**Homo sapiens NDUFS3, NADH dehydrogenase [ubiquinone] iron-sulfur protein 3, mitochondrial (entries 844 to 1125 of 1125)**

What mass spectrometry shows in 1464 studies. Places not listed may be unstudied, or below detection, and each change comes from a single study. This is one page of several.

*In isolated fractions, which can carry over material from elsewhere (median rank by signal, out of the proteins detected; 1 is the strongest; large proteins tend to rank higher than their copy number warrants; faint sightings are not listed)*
HEK293T cells, mitochondria | rank 93 of 2800 (3 studies, 78 to 110)
angular gyrus, Sarkosyl-soluble fraction | rank 110 of 4000 (1 study)
SK-N-AS cells, plasma membrane | rank 120 of 4400 (1 study)
SK-N-BE(2)-C cells, plasma membrane | rank 160 of 4900 (1 study)
retina, RIPA buffer extract | rank 160 of 4600 (1 study)
kidney tubulointerstitium, cellular fraction | rank 110 of 2000 (1 study)
MCF-12F cells, mitochondria | rank 120 of 2100 (1 study)
substantia nigra, synaptosomes | rank 94 of 1100 (1 study)
brain white matter, myelin | rank 200 of 4600 (1 study)
dermal fibroblasts, extracellular matrix | rank 110 of 1400 (1 study)
NCI-H358 tumoroids, extracellular matrix extract | rank 150 of 2500 (1 study)
induced pluripotent stem cells, mitochondria-enriched membranes | rank 180 of 3300 (1 study)
HAP1 cells, mitochondria | rank 170 of 2700 (1 study)
glomerulus, cellular fraction | rank 160 of 2300 (1 study)
skeletal muscle, mitochondria-enriched fraction | rank 110 of 1100 (1 study)
HCT116 cells, mitochondria | rank 150 of 1900 (2 studies, 93 to 210)
U2OS cells, mitochondria-enriched membranes | rank 250 of 3900 (1 study)
HEK293 cells, mitochondria | rank 220 of 2900 (7 studies, 82 to 280)
myeloma plasma cells, cell surface | rank 190 of 2000 (1 study)
K562 cells, mitochondria | rank 260 of 3100 (1 study)
HEK293 cells, exported nanoparticle-condensate complexes | rank 230 of 2500 (1 study)
iPSC-derived cardiac fibroblast matrix, decellularized extracellular matrix | rank 350 of 5700 (1 study)
MOLM-13 cells, mitochondria | rank 230 of 2100 (1 study)
T47D cells, mitochondria | rank 230 of 2100 (1 study)
retinal pigment epithelium, mitochondria-enriched fraction | rank 330 of 4100 (1 study)
RPMI 8226 cells, cell surface | rank 280 of 2900 (2 studies, 240 to 310)
MCF7 cells, membrane and organelle fraction | rank 220 of 1800 (1 study)
L363 cells, cell surface | rank 290 of 3000 (1 study)
HepG2 cells, mitochondria | rank 220 of 1700 (1 study)
HEK293F cells, microsomes | rank 330 of 3500 (1 study)
MDA-MB-231 cells, mitochondria | rank 260 of 2100 (1 study)
Jurkat cells, extracellular vesicles | rank 390 of 4600 (1 study)
fetal cortex cerebroids, soluble ECM fraction | rank 310 of 2800 (1 study)
fibroblasts, mitochondria-enriched membranes | rank 330 of 3100 (1 study)
umbilical vein endothelial cells, mitochondria | rank 330 of 2900 (1 study)
substantia nigra pars compacta, neuromelanin granules | rank 210 of 1200 (1 study)
HL-60 cells, SMA-resistant membranes | rank 230 of 1400 (1 study)
K562 cells, SMA-resistant membranes | rank 160 of 710 (1 study)
NLF cells, plasma membrane | rank 410 of 4300 (1 study)
BV-173 cells, cell surface | rank 350 of 2500 (1 study)
NCCIT cells, membranes | rank 400 of 3400 (1 study)
A549 cells, nucleus | rank 270 of 1500 (1 study)
KG-1a cells, SMA-resistant membranes | rank 360 of 2700 (1 study)
Kelly cells, plasma membrane | rank 420 of 3400 (1 study)
AMO-1 cells, cell surface | rank 400 of 3000 (2 studies, 350 to 440)
SH-SY5Y cells, mitochondria | rank 400 of 3000 (1 study)
iPSC-derived cortical neurons, insoluble fraction | rank 420 of 3200 (1 study)
IMR-5 cells, plasma membrane | rank 500 of 4500 (1 study)
U2OS cells, mitochondria | rank 350 of 2100 (1 study)
brain, extracellular matrix | rank 270 of 1200 (1 study)
MDA-MB-231 cells, membranes | rank 510 of 4300 (1 study)
engineered vascular tissue, soluble extract | rank 720 of 8100 (1 study)
NCI-H358 cells in decellularized lung scaffold, extracellular matrix extract (Homo sapiens with Rattus norvegicus) | rank 440 of 3000 (1 study)
SH-SY5Y cells, extracellular neuromelanin-like granules | rank 350 of 1900 (1 study)
substantia nigra, neuromelanin granules | rank 350 of 1800 (1 study)
kidney tubulointerstitium, extracellular matrix-enriched fraction | rank 320 of 1500 (1 study)
skin, amyloid fibril extract | rank 360 of 1900 (1 study)
hippocampus, RIPA buffer extract | rank 530 of 4200 (1 study)
neuroblastoma xenograft, plasma membrane | rank 540 of 4300 (1 study)
EBV B lymphoblastoid cells, cell surface | rank 440 of 2700 (1 study)
brain microvessels, microvessels | rank 350 of 1600 (1 study)
lung, insoluble fraction | rank 320 of 1400 (1 study)
K562 cells, mitochondria insoluble fraction | rank 450 of 2700 (1 study)
HEK293 cells, soluble fraction | rank 570 of 4300 (1 study)
Jurkat cells, SMA-resistant membranes | rank 340 of 1500 (1 study)
cerebral cortex, microvessels | rank 700 of 6100 (1 study)
U2OS cells, nucleus | rank 360 of 1600 (1 study)
H1299 cells, nuclear inclusions | rank 540 of 3300 (1 study)
RS4;11 cells, cell surface | rank 490 of 2600 (1 study)
SUP-B15 cells, cell surface | rank 460 of 2300 (1 study)
liver, low-speed pellet | rank 580 of 3600 (1 study)
BEL-1 cells, cell surface | rank 470 of 2300 (1 study)
cerebral cortex, synaptoneurosomes | rank 720 of 5400 (1 study)
HCT116 cells, nucleus | rank 580 of 3500 (3 studies, 210 to 850)
iPSC-derived motor neurons, synaptosomes | rank 580 of 3300 (1 study)
HCT116 cells, membranes | rank 560 of 3100 (2 studies, 170 to 950)
HEK293F cells, nucleus | rank 730 of 5100 (1 study)
SHEP21N cells, membranes | rank 580 of 3200 (1 study)
HD-MB03 cells, nucleus | rank 490 of 2200 (1 study)
ARH-77 cells, cell surface | rank 530 of 2500 (1 study)
fetal cortex cerebroids, insoluble extracellular matrix fraction | rank 530 of 2500 (1 study)
NBL-S cells, plasma membrane | rank 740 of 4800 (1 study)
liver, microsomes | rank 660 of 3800 (1 study)
NB-EBC1 cells, plasma membrane | rank 780 of 5000 (1 study)
U2OS cells, chromatin | rank 670 of 3600 (2 studies, 420 to 920)
glioblastoma cells, mitochondria-associated membranes | rank 980 of 7500 (1 study)
DOK cells, migrasomes | rank 540 of 2300 (1 study)
foreskin fibroblasts, cytoplasm | rank 880 of 5900 (1 study)
SEM cells, cell surface | rank 560 of 2400 (1 study)
trophectoderm stem cells, nanovesicles | rank 520 of 2100 (1 study)
KE-37 cells, centrosomes | rank 630 of 3000 (1 study)
MIA PaCa-2 cells, membranes | rank 570 of 2300 (1 study)
SH-SY5Y cells, plasma membrane | rank 830 of 4600 (1 study)
apoptotic bodies, extracellular vesicles | rank 580 of 2200 (1 study)
TOM-1 cells, cell surface | rank 600 of 2300 (1 study)
fibroblasts, mitochondria | rank 620 of 2300 (1 study)
HEK293T cells, REEP5-positive ER membrane vesicles | rank 790 of 3700 (1 study)
NGP cells, plasma membrane | rank 970 of 5500 (1 study)
REH cells, cell surface | rank 630 of 2300 (1 study)
PC-3 cells, membranes | rank 890 of 4600 (1 study)
pancreatic cancer cell lines, nucleus | rank 710 of 2800 (1 study)
KOPN-8 cells, cell surface | rank 620 of 2100 (1 study)
metastatic melanoma tissue, extracellular vesicles | rank 1000 of 6000 (1 study)
MDA-MB-231 cells, nucleus | rank 920 of 4600 (1 study)
IMR-90 cells, insoluble fraction | rank 1200 of 7300 (1 study)
engineered vascular tissue, ECM-enriched extract (guanidine) | rank 1200 of 7800 (1 study)
spinal cord, synaptoneurosomes | rank 1000 of 5500 (1 study)
BLaER1 cells, chromatin | rank 970 of 4800 (1 study)
BEAS-2B cells, nucleus | rank 840 of 3600 (1 study)
kidney organoids, cellular fraction | rank 920 of 4100 (1 study)
K562 cells, NP-40-soluble fraction | rank 1100 of 5400 (1 study)
LAPC-4 cells, extracellular vesicles | rank 1100 of 5600 (1 study)
HEK293 cells, polysome fractions 9-10 | rank 800 of 2900 (1 study)
K562 cells, lysosomes | rank 940 of 3700 (1 study)
Huh7 cells, cytoplasm | rank 1200 of 5700 (1 study)
fibroblasts, organelles | rank 1300 of 6700 (1 study)
kidney organoids, extracellular matrix | rank 970 of 3500 (1 study)
foreskin fibroblasts, nucleus | rank 1100 of 4500 (1 study)
HEK293 cells, chromatin | rank 1200 of 4500 (1 study)
fibroblasts, organelles (Homo sapiens with Murine respirovirus) | rank 1400 of 6700 (1 study)
16HBE14o- cells, microvesicles | rank 1100 of 3800 (1 study)
RPE1 cells, chromatin | rank 1300 of 4600 (1 study)
retina, lysis buffer extract | rank 1300 of 4400 (1 study)
HEK293T cells, microsomes | rank 1600 of 5600 (1 study)
fibroblasts, nucleus | rank 1900 of 6600 (1 study)

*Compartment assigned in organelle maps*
mitochondrion | U2OS cells, NCI-H1568 cells, NCI-H1975 cells, NCI-H2009 cells, NCI-H727 cells, Flp-In 293 cells, MRC-5 cells, fibroblasts, HFFF2 cells, HEK293 cells, THP-1 cells, iNeurons, iPSC-CMs, CFBE41o- cells, A549 cells

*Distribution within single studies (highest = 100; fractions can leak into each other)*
SK-BR-3 cells 100, LCC2 cells 78, BT-549 cells 69, HCC1187 cells 68, down to HCC70 cells 57
hepatocytes 100, Kupffer cells 32, liver sinusoidal endothelial cells 19, hepatic stellate cells 15
RKO cells 100, induced pluripotent stem cells 63, HT-29 cells 54
HL-60 cells 100, MOLM-13 cells 66, MV4-11 cells 62, SIG-M5 cells 55, down to ML-2 cells 26
NUGC cells 100, HFE cells 46, MKN cells 39
fractions of trophectoderm stem cells: nanovesicles 100, whole 36, extracellular vesicles 12
SK-N-AS cells 100, CAL-33 cells 81, HEK293T cells 78, Jurkat cells 47
HepG2 cells 100, HuH-1 cells 64, PLC/PRF/5 cells 62, SNU-387 cells 57, down to SNU-182 cells 39
K562 cells 100, SK-MEL-2 cells 85, NCI-H1975 cells 82, BLM cells 82, down to LPS141 cells 49
PANC-1 cells 100, HPAC cells 97, AsPC-1 cells 86, Panc 10.05 cells 74, down to SW1990 cells 52
HepG2 cells 100, HuH-1 cells 64, PLC/PRF/5 cells 62, SNU-387 cells 58, down to PH5CH cells 39
OVSAHO cells 100, A2780 cells 90, CaOV3 cells 69, IGROV1 cells 66, down to KURAMOCHI cells 48
bone marrow reticulocytes 100
MCF10A cells 100, BT-549 cells 37, MDA-MB-231 cells 17
fractions of HEK293T cells: REEP5-positive ER membrane vesicles 100, whole 68, microsomes 36
fractions of HEK293T cells: whole 100, SEC61b-positive ER membrane vesicles 79, microsomes 55
fractions of MDA-MB-231 cells: motile vesicles 100, blebbisomes 79, large extracellular vesicles 26, small extracellular vesicles 1

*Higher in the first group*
human 1BR3-hTERT immortalized fibroblasts | 6 Gy irradiation (48 h) vs untreated, in PBRM1 knockout cells | 1.4x (n=2)
human 22Rv1 prostate cancer cells vs human RWPE-1 benign prostate epithelial cells | 22Rv1 prostate cancer cells vs benign RWPE-1 cells, both in MEM | 1.5x (n=3)
human A549 cells | PR8 wild-type influenza A virus infection vs mock | 1.5x (n=6)
human ASC/TERT1 adipose-derived mesenchymal stem cells carrying an empty vector | osteogenic induction for 14 days vs growth medium (day 0), mock control cells | 1.8x (n=3)
human ASC/TERT1 adipose-derived mesenchymal stem cells carrying a control shRNA vector | osteogenic induction for 14 days vs growth medium (day 0), control shRNA cells | 1.7x (n=3)
human bone marrow-derived mesenchymal stromal cells expanded in culture | adipogenic differentiation (14 days) vs undifferentiated | 2.6x (n=5)
10-week cortical organoids differentiated from human induced pluripotent stem cells vs human induced pluripotent stem cells (UCLiOO017-A-1 line) | cortical organoids (BrainPhys medium) vs undifferentiated iPSCs | 1.9x (n=3)
adipocytes differentiated in culture from stromal vascular fraction cells of human subcutaneous adipose tissue | rosiglitazone vs solvent control | 2.5x (n=7)
esophageal epithelial biopsies from adults | eosinophilic esophagitis vs healthy control | 2x (n=10)
human gingival fibroblasts cultured in vitro | HSV-1 infection 48 h vs 0 h | 1.6x (n=3)
human gingival fibroblasts cultured in vitro | HSV-1 infection 72 h vs 0 h | 1.6x (n=3)
human HCT116 colorectal cancer cells | miR-497-5p mimic vs negative control mimic | 1.7x (n=3)
urea-soluble insoluble fraction of human HEK293 cells transfected with huntingtin exon 1 constructs | Httex1 72Q-GFP vs GFP alone | 2.5x (n=3)
human HEK293 cells | AOX expression in COX6B1 knockout vs COX6B1 knockout | 1.6x (n=3)
human HEK293T cells | MG132 vs DMSO in cysteine-free medium | 1.5x (n=4)
human HL-60 clone 15 cells | sodium butyrate plus IL-5 (5 days) vs undifferentiated | 2.1x (n=4)
human HMC3 microglial cells | Torin2 (24 h) vs DMSO | 1.7x (n=3)
NP-40-insoluble fraction of human IMR90 lung fibroblasts | replicative senescent vs proliferative | 1.5x (n=4)
NP-40-insoluble fraction of human IMR90 lung fibroblasts | replicative senescent vs proliferative, both ATP-supplemented | 1.6x (n=4)
H9 human embryonic stem cells differentiating into induced neurons by NGN2 induction | day 8 vs day 0 of neuronal differentiation | 1.5x (n=2)
H9 human embryonic stem cells differentiating into induced neurons by NGN2 induction | day 10 vs day 0 of neuronal differentiation | 2x (n=2)
H9 human embryonic stem cells differentiating into induced neurons by NGN2 induction | day 12 vs day 0 of neuronal differentiation | 1.3x (n=2)
human iPSC-derived NGN2-induced glial-free excitatory neurons (igNeurons) differentiated from iPSCs | 9 days of differentiation vs undifferentiated iPSCs | 1.8x (n=3)
human iPSC-derived NGN2-induced glial-free excitatory neurons (igNeurons) differentiated from iPSCs | day 40 neurons vs undifferentiated iPSCs | 3.3x (n=3)
human iPSC-derived cells carrying doxycycline-inducible NGN2, cultured feeder-free | day 7 of neuronal induction vs undifferentiated iPSCs | 1.8x (n=3)
human iPSC-derived cells carrying doxycycline-inducible NGN2, cultured feeder-free | day 14 of neuronal induction vs undifferentiated iPSCs | 2.3x (n=3)
human iPSC-derived cardiomyocytes | day 60 vs day 5 of maturation, wild type | 4x (n=3)
human iPSC-derived cardiomyocytes | day 60 vs day 5 of maturation, cTnC D65A mutant | 5x (n=3)
human KOLF2.1J iPSCs differentiated into neurons in culture | day 7 of neuronal differentiation vs undifferentiated iPSCs | 1.5x (n=5)
human KOLF2.1J iPSCs differentiated into neurons in culture | day 21 of neuronal differentiation vs undifferentiated iPSCs | 1.5x (n=5)
human NGN3-inducible iPSC-derived neurons (NGN3m line) differentiated in culture | day 5 vs day 0 of doxycycline-induced NGN3 differentiation | 2.4x (n=3)
human NGN3-inducible iPSC-derived neurons (NGN3m line) differentiated in culture | day 5 vs day 3 of doxycycline-induced NGN3 differentiation | 2.3x (n=3)
human Ff-I01 iPSCs differentiated into hepatocyte-like cells in 2D culture | day 13 of differentiation vs day 0 iPSCs | 1.4x (n=3)
human Ff-I01 iPSCs differentiated into hepatocyte-like cells in 2D culture | day 17 of differentiation vs day 0 iPSCs | 2.8x (n=2)
human Ff-I01 iPSCs differentiated into hepatocyte-like cells in 2D culture | day 21 of differentiation vs day 0 iPSCs | 1.7x (n=3)
human K562 cells with SNORD127 gene inactivated | PMA vs untreated, in SNORD127-inactivated cells | 1.8x (n=3)
human K562 cells with SNORD98 gene inactivated | PMA vs untreated, in SNORD98-inactivated cells | 1.7x (n=4)
immortalized human KM155C25 skeletal muscle satellite cells | differentiation day 3 (72 h) vs proliferating myoblasts (day -1) | 1.4x (n=3)
immortalized human KM155C25 skeletal muscle satellite cells | differentiation day 4 (96 h) vs proliferating myoblasts (day -1) | 1.4x (n=3)
RNA-crosslinked protein interphase (OOPS) from human KU812 cells | RUNX1 depletion vs control | 1.5x (n=3)
human MDA-MB-231 breast cancer cells | palbociclib (7 days) vs DMSO, in serum-containing medium | 1.4x (n=2)
human MDA-MB-231 breast cancer cells | palbociclib (7 days) vs DMSO, serum-free medium for the last 24 h | 1.4x (n=3)
WHO grade I meningioma tumour tissue from patients | formalin-fixed paraffin-embedded vs fresh frozen preservation | 1.5x (n=8)
human MM.1S multiple myeloma cells | E14 (1 µM, 18 h) vs DMSO | 1.8x (n=4)
monocyte-derived myeloid cells from healthy human blood donors | CAF-induced MDSC vs immature dendritic cells | 1.6x (n=3)
primary human myotubes differentiated in culture from skeletal muscle myoblasts in serum-free medium | IGF1 supplementation vs none, day 8 of differentiation | 1.5x (n=4)
primary human myotubes differentiated in culture from skeletal muscle myoblasts in serum-free medium | IGF1 supplementation vs none, day 9 of differentiation | 1.5x (n=4)
primary human myotubes differentiated in culture from skeletal muscle myoblasts in serum-free medium | IGF1 supplementation vs none, day 10 of differentiation | 1.6x (n=4)
primary human myotubes differentiated in culture from skeletal muscle myoblasts in serum-free medium | day 10 vs day 1 of differentiation, with IGF1 | 1.6x (n=4)
pancreatic cells differentiated in vitro from human embryonic stem cell line HUES8 | day 59 duct-like organoids vs day 13 pancreatic progenitors | 1.9x (n=3)
human SH-SY5Y neuroblastoma cells | differentiation for 10 days vs undifferentiated, wild type | 2.1x (n=3)
vastus lateralis skeletal muscle of adult men | long-term endurance training vs untrained, in men | 1.3x (n=9)
vastus lateralis skeletal muscle of adult women | long-term endurance training vs untrained, in women | 1.3x (n=8)
human SW620 colorectal adenocarcinoma cells vs human SW480 colorectal adenocarcinoma cells | SW620 vs SW480 cells | 1.4x (n=3)
PMA-differentiated human THP-1 macrophages | MVA infection (12 h) vs mock-infected (12 h) | 1.4x (n=2)
PMA-differentiated human THP-1 macrophages | MVA infection with cytosine arabinoside (12 h) vs mock-infected (12 h) | 1.4x (n=2)
PMA-differentiated human THP-1 macrophages vs human THP-1 cells | PMA-differentiated M0 macrophages vs undifferentiated THP-1 monocytes | 1.5x (n=3)
human U251 glioblastoma cells under continuous temozolomide treatment | temozolomide for 6 days vs untreated | 2.4x (n=5)

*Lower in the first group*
human A673 Ewing sarcoma cells | 3D culture vs 2D adherent culture, control shGFP cells | 1.3x (n=3)
primary human brain microvascular endothelial cells | paraquat (100 µM, 24 h) vs untreated | 2.5x (n=3)
human BT-549 breast cancer cells vs human MCF-10A breast epithelial cells | BT-549 triple-negative breast cancer cells vs non-tumorigenic MCF-10A cells | 2.7x (n=9)
cultured human cancer cells | IMT1 (96 h) vs untreated | 1.5x (n=5)
human cerebral organoids derived from stem cells | day 70 vs day 0 of differentiation | 1.4x (n=4)
human cerebral organoids derived from stem cells | day 120 vs day 0 of differentiation | 1.4x (n=4)
choroid plexus organoids grown from a human stem cell line | 1% O2 for 24 h then 24 h normoxia vs healthy normoxia | 1.6x (n=9)
extracellular vesicles isolated from the interstitium of human colon tissue | colon tumour vs non-tumour mucosa | 2.3x (n=10)
colon tissue from colorectal cancer patients | colorectal cancer tumor vs adjacent normal tissue | 1.7x (n=45)
colorectal adenocarcinoma tissue of colorectal cancer patients vs colonic mucosa of colorectal cancer patients | colorectal adenocarcinoma vs matched benign colonic mucosa | 1.6x (n=15)
human neocortex-derived neuroepithelial stem cell cultures | 90 days of differentiation vs undifferentiated stem cells | 2.9x (n=3)
human DU145 prostate cancer cells | GC7 vs untreated | 2.1x (n=3)
microdissected parenchymal regions of pancreas from pancreatic ductal adenocarcinoma patients | neoplastic parenchyma vs histologically healthy acinar parenchyma | 1.6x (n=9)
cultured human granulosa cells from patients undergoing reproductive procedures | 30 µM cannabidiol for 24 h vs ethanol solvent control | 1.6x (n=5)
human HCT116 colorectal cancer cells | CSC-enriched spheroids in serum-free 3D culture vs adherent parental cells in serum-containing medium | 2.1x (n=3)
left ventricular heart tissue of humans | Barth syndrome vs non-failing donors | 3x (n=13)
human HEK293 cells | MRPS27 knockout vs wild type | 3.1x (n=4)
human HEK293 cells | MRPS31 knockout vs wild type | 2.9x (n=4)
mitochondria isolated from human HEK293 cells | GTPBP8 knockout vs wild type | 2.7x (n=3)
human HEK293 cells | COX6B1 knockout vs wild type | 2.8x (n=3)
human HEK293 cells | ATP5F1B knockout vs wild type | 2x (n=3)
human HEK293 cells | SDHA knockout vs control | 1.7x (n=3)
human HEK293T cells | DMAC1 knockout vs wild type | 1.5x (n=3)
human HEK293T cells | NDUFA8 knockout vs wild type | 1.6x (n=3)
human HEK293T cells | NDUFAF4 knockout vs wild type | 3.9x (n=3)
human HEK293T cells | NDUFS2 knockout vs wild type | 7.5x (n=3)
hepatic progenitor cells (day 9 of differentiation) derived from human embryonic stem cells | HNF4A DNA-binding domain deletion vs wild type, at day 9 | 2.2x (n=4)
hepatic progenitor cells (day 9 of differentiation) derived from human embryonic stem cells | HNF4A SUMO consensus motif mutant (K365R, D367A) vs wild type, at day 9 | 1.5x (n=4)
immature hepatocytes (day 16 of differentiation) derived from human embryonic stem cells | HNF4A DNA-binding domain deletion vs wild type, at day 16 | 2.1x (n=4)
human HT-1080 fibrosarcoma cells | elesclomol with CuCl2 vs vehicle (DMSO) | 1.6x (n=3)
H9 human embryonic stem cells differentiating into induced neurons by NGN2 induction | day 1 vs day 0 of neuronal differentiation | 1.4x (n=2)
H9 human embryonic stem cells differentiating into induced neurons by NGN2 induction | day 2 vs day 0 of neuronal differentiation | 1.3x (n=2)
intestinal biopsies (ileum or colon) from newly diagnosed, treatment-naive patients and healthy controls | Crohn's disease vs healthy control | 2.1x (n=67)
human Ff-I01 iPSCs differentiated into hepatocyte-like cells in 2D culture | day 4 of differentiation vs day 0 iPSCs | 1.4x (n=2)
lysosomes isolated by Lyso-IP from human K562 CRISPRi cells (total lysosomal extract) | MYLIP knockdown vs non-targeting control | 1.4x (n=3)
lysosomes isolated by Lyso-IP from human K562 CRISPRi cells (total lysosomal extract) | ATP6V1E1 knockdown vs non-targeting control | 1.4x (n=3)
adjacent non-tumour kidney tissue from patients with chromophobe renal cell carcinoma | chromophobe renal cell carcinoma tumour vs adjacent healthy kidney tissue | 1.6x (n=10)
liver tissue from patients with hepatocellular carcinoma | hepatocellular carcinoma tumor vs adjacent non-tumor tissue | 1.5x (n=124)
human MDA-MB-231 breast cancer cells | Melbourne Medium vs conventional DMEM, both in 2D culture | 1.8x (n=4)
human MDA-MB-231 triple-negative breast cancer cells | TR-57 (150 nM, 48 h) vs DMSO vehicle | 5.6x (n=11)
human MDA-MB-231 breast cancer cells vs human MCF-10A breast epithelial cells | MDA-MB-231 triple-negative breast cancer cells vs non-tumorigenic MCF-10A cells | 5.8x (n=9)
extracellular vesicles secreted by human MOLM-14 acute myeloid leukemia cells | 100 nM crenolanib vs DMSO control | 1.5x (n=3)
extracellular vesicles secreted by human MOLM-14 acute myeloid leukemia cells | 10 nM crenolanib plus 50 nM HPI-1 vs DMSO control | 1.4x (n=3)
formalin-fixed paraffin-embedded pancreas tissue from people | pancreatic ductal adenocarcinoma vs normal | 1.7x (n=9)
human RD embryonal rhabdomyosarcoma cells | STAU1 knockdown vs control | 1.6x (n=3)
human induced pluripotent stem cell-derived retinal pigment epithelium monolayers | 48 h after enzymatic dissociation vs undissociated monolayer | 1.3x (n=3)
right ventricular myocardium of human hearts | HFrEF with right ventricular dysfunction vs non-failing donor hearts | 1.5x (n=10)
human SKOV3-IP1 ovarian cancer cells | 500 nM decitabine vs untreated | 1.6x (n=3)
sonicate fluid from arthroplasty components removed at revision surgery from people | periprosthetic joint infection vs non-infectious arthroplasty failure | 2.5x (n=24)
post-mortem middle temporal lobe grey matter from human donors | early-onset Alzheimer's disease vs age-matched cognitively unimpaired younger controls | 1.5x (n=11)

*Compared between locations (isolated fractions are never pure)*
Homo sapiens | embryonal carcinoma cells vs foreskin fibroblasts | 1.7x lower (n=3)
extracellular vesicles isolated by density gradient from postmortem brain tissue of individuals with Alzheimer's disease | density fraction 4 (endo-lysosomal-enriched EVs) vs fraction 1 (plasma membrane-enriched EVs) | 1.5x higher (n=8)
extracellular vesicles isolated by density gradient from postmortem brain tissue of individuals with Alzheimer's disease | density fraction 7 (mitochondria-enriched EVs) vs fraction 4 (endo-lysosomal-enriched EVs) | 9.4x higher (n=8)
extracellular vesicles isolated by density gradient from postmortem brain tissue of individuals with Alzheimer's disease | density fraction 8 vs fraction 1 | 31x higher (n=5)
Homo sapiens CD4+ T cells | membrane/organelle fraction vs cytosol, resting cells | 4x higher (n=3)
Homo sapiens | embryonic stem cells vs foreskin fibroblasts | 1.6x lower (n=3)
laser-capture microdissected formalin-fixed lung tissue from humans | fibroblastic foci vs IPF alveoli | 1.8x lower (n=12)
Homo sapiens HEK293F cells | nuclear fraction vs cytoplasmic fraction | 4x higher (n=4)
human HEK293T cells expressing cleavable epitope-tagged REEP5 | microsomes vs cell lysate | 2x lower (n=3)
human HEK293T cells expressing cleavable epitope-tagged SEC61b | microsomes vs cell lysate | 2x lower (n=3)
Homo sapiens | hepatic stellate cells vs hepatocytes | 5.3x lower (n=3)
Homo sapiens | HepG2 cells vs PH5CH hepatocytes | 2.5x higher (n=3)
extracellular vesicles from conditioned medium of human Jurkat cells | 30,000 g pellet vs 10,000 g pellet | 3.2x lower (n=3)
extracellular vesicles from conditioned medium of human Jurkat cells | 100,000 g pellet vs 10,000 g pellet | 4.9x lower (n=3)
Homo sapiens | KURAMOCHI vs OVSAHO cells | 2.1x lower (n=6)
Homo sapiens | liver sinusoidal endothelial cells vs hepatocytes | 4.8x lower (n=3)
extracellular vesicles from human MDA-MB-231 breast cancer cells | MoVes vs small EVs | 88x higher (n=3)
Homo sapiens | hSYN1::dTomato+ neurons vs SOX2::EGFP+ progenitors at day 40 | 1.6x higher (n=3)
Homo sapiens | hSYN1::dTomato+ neurons vs SOX2::EGFP+ progenitors at day 60 | 1.6x higher (n=3)
Homo sapiens | hSYN1::dTomato+ neurons vs SOX2::EGFP+ progenitors at day 90 | 1.4x higher (n=3)
Homo sapiens | stroma vs tumor epithelium | 1.7x lower (n=15)
Homo sapiens | PC3 vs 22RV1 cells, both vehicle controls in full medium | 2x lower (n=2)
Homo sapiens | RKO cells vs iPSCs | 1.6x higher (n=3)
human SW480 colorectal cancer cells | small extracellular vesicles vs cell lysate | quantified only in SW480 lysate (n=3)
human SW620 colorectal cancer cells | small membrane-bound remnants vs cell lysate | quantified only in SW620 lysate (n=3)
Homo sapiens trophectoderm stem cells | extruded nanovesicles vs whole cell lysate | 2.5x higher (n=5)
Homo sapiens trophectoderm stem cells | extracellular vesicles vs whole cell lysate | 2.6x lower (n=6)
Homo sapiens | visceral vs subcutaneous adipose tissue | 1.7x higher (n=32)
laser-microdissected formalin-fixed post-mortem human brain tissue | white matter vs cortex in control brain | 2.9x lower (n=3)

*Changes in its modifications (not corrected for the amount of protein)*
K259 acetylation (O75489): human JJN3 multiple myeloma cells | KANSL2 knockout vs wild type | 1.6x lower (n=4)
Y245 phosphotyrosine (O75489): washed blood platelets from healthy adult volunteers | CRP-XL (10 µg/ml, 5 min) vs resting | 1.5x lower (n=5)